== Phosphoacetylglucosamine mutase (PGM3), Sus scrofa [F1RQM2] ==

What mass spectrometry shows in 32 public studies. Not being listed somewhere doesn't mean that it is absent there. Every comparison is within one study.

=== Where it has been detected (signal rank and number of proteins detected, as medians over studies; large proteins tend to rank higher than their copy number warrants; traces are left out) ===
pituitary gland: #360 of 6400 (1 study)
pancreas: #490 of 6500 (2 studies, 460 to 520)
endometrium: #520 of 5100 (1 study)
adenohypophysis: #460 of 2600 (1 study)
fermented sausage (Sus scrofa with Lactococcus lactis): #490 of 1900 (1 study)
stomach pylorus: #630 of 3000 (1 study)
distal colon: #690 of 3200 (1 study)
ileum: #710 of 3300 (1 study)
left atrium: #940 of 5200 (1 study)
breast: #620 of 2200 (1 study)
right atrium: #980 of 5200 (1 study)
pancreatic ductal organoids: #1300 of 8300 (1 study)
jejunum: #920 of 3500 (1 study)
lung lower lobe: #890 of 3200 (1 study)
articular cartilage: #360 of 520 (1 study)
lung: #1000 of 4200 (2 studies, 730 to 1300)
left ventricle: #1100 of 5000 (1 study)
muscle satellite cells: #840 of 2700 (1 study)
lung: #1100 of 4600 (1 study)
liver: #1000 of 3700 (2 studies)
right ventricle: #1200 of 5000 (1 study)
duodenum: #1000 of 3500 (1 study)
kidney: #990 of 3300 (1 study)
lung upper lobe: #950 of 2900 (1 study)
cerebral cortex: #1200 of 4600 (1 study)
longissimus dorsi muscle: #1400 of 5100 (1 study)
small intestine submucosa: #800 of 1300 (1 study)
artery: #1000 of 2100 (1 study)
cecum: #1400 of 3500 (1 study)
granulosa cells: #1600 of 4300 (1 study)
caudate nucleus: #1900 of 5100 (1 study)
skeletal muscle: #1300 of 2600 (2 studies, 1200 to 1500)
vocal fold: #1000 of 1600 (1 study)
IPEC-J2 cells (Sus scrofa with Salmonella enterica): #1300 of 2100 (1 study)
IPEC-J2 cells: #1300 of 2000 (1 study)
heart left ventricle: #1700 of 3500 (1 study)
heart: #1500 of 2400 (1 study)
stomach fundus: #1600 of 2400 (1 study)
anterior pituitary cells: #2700 of 6400 (1 study)

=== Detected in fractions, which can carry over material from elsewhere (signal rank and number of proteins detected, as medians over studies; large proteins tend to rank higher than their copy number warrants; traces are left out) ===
seminal plasma, extracellular vesicles: #240 of 1300 (2 studies, 220 to 250)

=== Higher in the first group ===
abdominal sepsis with early APRV vs sham laparotomy [blood plasma of female Yorkshire pigs depleted of abundant proteins, 36 h into the experiment]: 3x (n=4)
6 months vs 0 months old, large-body Lijiang pigs [longissimus dorsi muscle of large-body Lijiang pigs]: 2.4x (n=3)
6 months vs 0 months old, small-body Lijiang pigs [longissimus dorsi muscle of small-body Lijiang pigs]: 2.4x (n=3)